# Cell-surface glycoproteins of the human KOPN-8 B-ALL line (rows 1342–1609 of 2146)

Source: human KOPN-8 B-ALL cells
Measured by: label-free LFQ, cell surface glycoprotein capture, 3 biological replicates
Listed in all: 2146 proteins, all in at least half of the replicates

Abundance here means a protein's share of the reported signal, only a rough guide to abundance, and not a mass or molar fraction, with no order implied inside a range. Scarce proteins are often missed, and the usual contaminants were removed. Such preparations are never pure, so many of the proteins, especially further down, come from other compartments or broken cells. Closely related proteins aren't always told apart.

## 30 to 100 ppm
gene	protein
ACP1	Low molecular weight phosphotyrosine protein phosphatase
ACSL1	Long-chain-fatty-acid--CoA ligase 1
ADAM22	Disintegrin and metalloproteinase domain-containing protein 22
ADD1	Alpha-adducin
AFG2A	ATPase family gene 2 protein homolog A
AP1G1	AP-1 complex subunit gamma-1
ARPC2	Actin-related protein 2/3 complex subunit 2
ATP11A	Phospholipid-transporting ATPase IH
AUP1	Lipid droplet-regulating VLDL assembly factor AUP1
BAG2	BAG family molecular chaperone regulator 2
BPTF	Nucleosome-remodeling factor subunit BPTF
CALR	Calreticulin
CAP1	Adenylyl cyclase-associated protein 1
CDC23	Cell division cycle protein 23 homolog
CDH17	Cadherin-17
CDK11B/CDK11A	Cyclin-dependent kinase 11B
CHD3	Chromodomain-helicase-DNA-binding protein 3
CNNM2	Metal transporter CNNM2
CORO1C	Coronin-1C
COX6A1	Cytochrome c oxidase subunit 6A1, mitochondrial
CRNKL1	Crooked neck-like protein 1
CYB5R3	NADH-cytochrome b5 reductase 3
DAP3	Small ribosomal subunit protein mS29
DDX28	Probable ATP-dependent RNA helicase DDX28
DERL1	Derlin-1
DNAJA3	DnaJ homolog subfamily A member 3, mitochondrial
DYNC1LI1	Cytoplasmic dynein 1 light intermediate chain 1
EIF2B2	Translation initiation factor eIF2B subunit beta
EIF2B5	Translation initiation factor eIF2B subunit epsilon
ELOVL5	Very long chain fatty acid elongase 5
ERP44	Endoplasmic reticulum resident protein 44
EXOC4	Exocyst complex component 4
FIBP	Acidic fibroblast growth factor intracellular-binding protein
G6PD	Glucose-6-phosphate 1-dehydrogenase
GALNT7	N-acetylgalactosaminyltransferase 7
GAR1	H/ACA ribonucleoprotein complex subunit 1
GGH	Gamma-glutamyl hydrolase
GNG5	Guanine nucleotide-binding protein G(I)/G(S)/G(O) subunit gamma-5
GNS	N-acetylglucosamine-6-sulfatase
GPC1	Glypican-1
GPX1	Glutathione peroxidase 1
GTF3C5	General transcription factor 3C polypeptide 5
HAX1	HCLS1-associated protein X-1
HCLS1	Hematopoietic lineage cell-specific protein
HMOX2	Heme oxygenase 2
HSD17B10	3-hydroxyacyl-CoA dehydrogenase type-2
HSPA1B/HSPA1A	Heat shock 70 kDa protein 1B
HSPE1	10 kDa heat shock protein, mitochondrial
HVCN1	Voltage-gated hydrogen channel 1
IGF2BP3	Insulin-like growth factor 2 mRNA-binding protein 3
IPO4	Importin-4
KIF2A	Kinesin-like protein KIF2A
LCLAT1	Lysocardiolipin acyltransferase 1
LMBRD2	G-protein coupled receptor-associated protein LMBRD2
LUC7L3	Luc7-like protein 3
MAN1B1	Endoplasmic reticulum mannosyl-oligosaccharide 1,2-alpha-mannosidase
MARK2	Serine/threonine-protein kinase MARK2
MBNL1/MBNL2	Muscleblind-like protein 1
MDC1	Mediator of DNA damage checkpoint protein 1
MRPL9	Large ribosomal subunit protein bL9m
MRPS34	Small ribosomal subunit protein mS34
MRPS35	Small ribosomal subunit protein mS35
MTF2	Metal-response element-binding transcription factor 2
MYCBP2	E3 ubiquitin-protein ligase MYCBP2
NDUFV2	NADH dehydrogenase [ubiquinone] flavoprotein 2, mitochondrial
NKRF	NF-kappa-B-repressing factor
NOLC1	Nucleolar and coiled-body phosphoprotein 1
NR3C1	Glucocorticoid receptor
NUP153	Nuclear pore complex protein Nup153
NUP62	Nuclear pore glycoprotein p62
P2RY11	P2Y purinoceptor 11
PA2G4	Proliferation-associated protein 2G4
PAF1	RNA polymerase II-associated factor 1 homolog
PAG1	Phosphoprotein associated with glycosphingolipid-enriched microdomains 1
PAN3	PAN2-PAN3 deadenylation complex subunit PAN3
PARK7	Parkinson disease protein 7
PHF8	Histone lysine demethylase PHF8
PLEKHA2	Pleckstrin homology domain-containing family A member 2
POLR1A	DNA-directed RNA polymerase I subunit RPA1
POLR2H	DNA-directed RNA polymerases I, II, and III subunit RPABC3
POM121	Nuclear envelope pore membrane protein POM 121
PPP3CA/PPP3CB	Protein phosphatase 3 catalytic subunit alpha
PRORP	Mitochondrial ribonuclease P catalytic subunit
PRPF38A	Pre-mRNA-splicing factor 38A
PSMA4	Proteasome subunit alpha type-4
PSMD11	26S proteasome non-ATPase regulatory subunit 11
PSPC1	Paraspeckle component 1
PYCR2	Pyrroline-5-carboxylate reductase 2
QRICH1	Transcriptional regulator QRICH1
RAB3GAP1	Rab3 GTPase-activating protein catalytic subunit
RBMX/RBMXL1	RNA-binding motif protein, X chromosome
REPIN1	DNA-binding protein REPIN1
RIOK2	Serine/threonine-protein kinase RIO2
RPS21	Small ribosomal subunit protein eS21
RPS6KA5	Ribosomal protein S6 kinase alpha-5
RTN4	Reticulon-4
SAMM50	Sorting and assembly machinery component 50 homolog
SDCBP	Syntenin-1
SDF4	45 kDa calcium-binding protein
SEC24C	Protein transport protein Sec24C
SEC31A	Protein transport protein Sec31A
SEL1L	Protein sel-1 homolog 1
SEMA4B	Semaphorin-4B
SERINC1	Serine incorporator 1
SFXN3	Sideroflexin-3
SKIC2	Superkiller complex protein 2
SLC6A9	Sodium- and chloride-dependent glycine transporter 1
SLC9A6	Sodium/hydrogen exchanger 6
SOAT1	Sterol O-acyltransferase 1
SORL1	Sortilin-related receptor
SPCS2	Signal peptidase complex subunit 2
SPTLC2	Serine palmitoyltransferase 2
SRSF1	Serine/arginine-rich splicing factor 1
STAT5A	Signal transducer and activator of transcription 5A
STK38	Serine/threonine-protein kinase 38
STK39	STE20/SPS1-related proline-alanine-rich protein kinase
SUN1	SUN domain-containing protein 1
TAGLN2	Transgelin-2
TARS1	Threonine--tRNA ligase 1, cytoplasmic
TIMM44	Mitochondrial import inner membrane translocase subunit TIM44
TRAM1	Translocating chain-associated membrane protein 1
TRMT1L	tRNA (guanine(27)-N(2))-dimethyltransferase
TSG101	Tumor susceptibility gene 101 protein
TTF2	Transcription termination factor 2
TXN	Thioredoxin
UBE3A	Ubiquitin-protein ligase E3A
UBLCP1	Ubiquitin-like domain-containing CTD phosphatase 1
UMPS	Uridine 5'-monophosphate synthase
VAPA	Vesicle-associated membrane protein-associated protein A
VPS35	Vacuolar protein sorting-associated protein 35
WDFY4	WD repeat- and FYVE domain-containing protein 4
ZC3H4	Zinc finger CCCH domain-containing protein 4
ZMYM4	Zinc finger MYM-type protein 4
ZNF638	Zinc finger protein 638

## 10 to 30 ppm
gene	name
ABCF3	ATP-binding cassette sub-family F member 3
ACADSB	Short/branched chain specific acyl-CoA dehydrogenase, mitochondrial
ACTR1B	Beta-centractin
ADAM15	Disintegrin and metalloproteinase domain-containing protein 15
ADCY9	Adenylate cyclase type 9
AK2	Adenylate kinase 2, mitochondrial
ALDH4A1	Delta-1-pyrroline-5-carboxylate dehydrogenase, mitochondrial
ARAF	Serine/threonine-protein kinase A-Raf
ARL6IP4	ADP-ribosylation factor-like protein 6-interacting protein 4
ARMC6	Armadillo repeat-containing protein 6
ATL1	Atlastin-1
ATP5PD	ATP synthase peripheral stalk subunit d, mitochondrial
BMI1	Polycomb complex protein BMI-1
BZW1	eIF5-mimic protein 2
CBLL1	E3 ubiquitin-protein ligase Hakai
CBX5	Chromobox protein homolog 5
CCDC47	PAT complex subunit CCDC47
CD320	CD320 antigen
CHEK1	Serine/threonine-protein kinase Chk1
CLPTM1	Putative lipid scramblase CLPTM1
COLGALT1	Procollagen galactosyltransferase 1
CTSD	Cathepsin D
DCXR	L-xylulose reductase
DDX23	Probable ATP-dependent RNA helicase DDX23
DNAAF5	Dynein axonemal assembly factor 5
DNTTIP2	Deoxynucleotidyltransferase terminal-interacting protein 2
DYNLT1	Dynein light chain Tctex-type 1
EED	Polycomb protein EED
ELMO1	Engulfment and cell motility protein 1
ELOB	Elongin-B
ERP29	Endoplasmic reticulum resident protein 29
ETFB	Electron transfer flavoprotein subunit beta
ETHE1	Persulfide dioxygenase ETHE1, mitochondrial
EXOC1	Exocyst complex component 1
FADS1	Acyl-CoA (8-3)-desaturase
FAM3C	Protein FAM3C
FASTKD5	FAST kinase domain-containing protein 5, mitochondrial
FCGR2C	Low affinity immunoglobulin gamma Fc region receptor II-c
FYN	Tyrosine-protein kinase Fyn
GBF1	Golgi-specific brefeldin A-resistance guanine nucleotide exchange factor 1
GLG1	Golgi apparatus protein 1
GRK2	Beta-adrenergic receptor kinase 1
HAT1	Histone acetyltransferase type B catalytic subunit
HS2ST1	Heparan sulfate 2-O-sulfotransferase 1
HSDL2	Hydroxysteroid dehydrogenase-like protein 2
IDH3A	Isocitrate dehydrogenase [NAD] subunit alpha, mitochondrial
INTS3	Integrator complex subunit 3
IPO8	Importin-8
KPNA3	Importin subunit alpha-4
LETM1	Mitochondrial proton/calcium exchanger protein
LILRB2	Leukocyte immunoglobulin-like receptor subfamily B member 2
LRCH1	Leucine-rich repeat and calponin homology domain-containing protein 1
MAGT1	Dolichyl-diphosphooligosaccharide--protein glycosyltransferase subunit MAGT1
MAN2B1	Lysosomal alpha-mannosidase
MAP4	Microtubule-associated protein 4
MAP7D1	MAP7 domain-containing protein 1
MED23	Mediator of RNA polymerase II transcription subunit 23
METTL13	eEF1A lysine and N-terminal methyltransferase
MGAT2	Alpha-1,6-mannosyl-glycoprotein 2-beta-N-acetylglucosaminyltransferase
MRPL21	Large ribosomal subunit protein bL21m
MRPL39	Large ribosomal subunit protein mL39
MRPL43	Large ribosomal subunit protein mL43
MRPL44	Large ribosomal subunit protein mL44
MRPL50	Large ribosomal subunit protein mL50
MRPS9	Small ribosomal subunit protein uS9m
NASP	Nuclear autoantigenic sperm protein
NCBP1	Nuclear cap-binding protein subunit 1
NDUFA2	NADH dehydrogenase [ubiquinone] 1 alpha subcomplex subunit 2
NDUFB10	NADH dehydrogenase [ubiquinone] 1 beta subcomplex subunit 10
NOL6	Nucleolar protein 6
NOM1	Nucleolar MIF4G domain-containing protein 1
NSUN5	28S rRNA (cytosine-C(5))-methyltransferase
ORC3	Origin recognition complex subunit 3
OSBP	Oxysterol-binding protein 1
PABPC4	Polyadenylate-binding protein 4
PDCD6	Programmed cell death protein 6
PGD	6-phosphogluconate dehydrogenase, decarboxylating
PHF5A	PHD finger-like domain-containing protein 5A
PI16	Peptidase inhibitor 16
PIGT	GPI-anchor transamidase component PIGT
POLR2C	DNA-directed RNA polymerase II subunit RPB3
PPM1G	Protein phosphatase 1G
PPP1CC	Serine/threonine-protein phosphatase PP1-gamma catalytic subunit
PPP1R18	Phostensin
PSMA5	Proteasome subunit alpha type-5
PUM1	Pumilio homolog 1
PYGB	Glycogen phosphorylase, brain form
RAB34	Ras-related protein Rab-34
RBM22	Pre-mRNA-splicing factor RBM22
RIC8A	Chaperone Ric-8A
RIOX1	Ribosomal oxygenase 1
RNH1	Ribonuclease inhibitor
RPL23A	Large ribosomal subunit protein uL23
SAR1A	Small COPII coat GTPase SAR1A
SARS1	Serine--tRNA ligase, cytoplasmic
SEC23IP	SEC23-interacting protein
SEC63	Translocation protein SEC63 homolog
SERINC3	Serine incorporator 3
SERPINH1	Serpin H1
SF1	Splicing factor 1
SFXN4	Sideroflexin-4
SGPL1	Sphingosine-1-phosphate lyase 1
SLC25A22	Mitochondrial glutamate carrier 1
SLC25A40	Mitochondrial glutathione transporter SLC25A40
SLC29A2	Equilibrative nucleoside transporter 2
SLC35B2	Adenosine 3'-phospho 5'-phosphosulfate transporter 1
SLC9A7	Sodium/hydrogen exchanger 7
SMARCE1	SWI/SNF-related matrix-associated actin-dependent regulator of chromatin subfamily E member 1
SNRPB2	U2 small nuclear ribonucleoprotein B''
SNRPF	Small nuclear ribonucleoprotein F
ST13/ST13P4/ST13P5	Hsc70-interacting protein
STEAP3	Metalloreductase STEAP3
SUCLG2	Succinate--CoA ligase [GDP-forming] subunit beta, mitochondrial
TAPBP	Tapasin
TARS2	Threonine--tRNA ligase, mitochondrial
THAP11	THAP domain-containing protein 11
TLR1	Toll-like receptor 1
TLR9	Toll-like receptor 9
TMEM126A	Transmembrane protein 126A
TMEM209	Transmembrane protein 209
TPM3	Tropomyosin alpha-3 chain
TRABD	TraB domain-containing protein
TXNIP	Thioredoxin-interacting protein
USO1	General vesicular transport factor p115
USP24	Ubiquitin carboxyl-terminal hydrolase 24
VAC14	Protein VAC14 homolog
VPS4A	Vacuolar protein sorting-associated protein 4A
WDR3	WD repeat-containing protein 3
YBEY	Endoribonuclease YbeY
YWHAB	14-3-3 protein beta/alpha
ZDHHC5	Palmitoyltransferase ZDHHC5
ZMYM3	Zinc finger MYM-type protein 3
ZNF24	Zinc finger protein 24
ZNF384	Zinc finger protein 384